Os03g0776000 (Glucose-6-phosphate isomerase, cytosolic A) in Oryza sativa

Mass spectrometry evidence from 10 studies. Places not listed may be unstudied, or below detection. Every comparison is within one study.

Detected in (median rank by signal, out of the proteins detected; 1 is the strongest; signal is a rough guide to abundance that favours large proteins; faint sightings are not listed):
- leaf (Oryza sativa with Magnaporthe oryzae); rank 46 of 2300 (1 study)
- seed; rank 240 of 6000 (1 study)
- seedling; rank 210 of 4200 (1 study)
- leaf; rank 290 of 6800 (6 studies, 100 to 1600)
- anther; rank 150 of 1700 (1 study)
- cultured cells; rank 260 of 1900 (1 study)
- shoot; rank 400 of 4300 (1 study)
- shoot (Oryza sativa with Rhizoctonia solani); rank 410 of 4300 (1 study)

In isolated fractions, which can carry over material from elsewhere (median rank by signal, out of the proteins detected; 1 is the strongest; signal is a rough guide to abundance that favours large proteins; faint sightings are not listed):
- shoot, extracellular vesicles; rank 620 of 3900 (1 study)
- shoot, extracellular vesicles (Oryza sativa with Rhizoctonia solani); rank 610 of 3300 (1 study)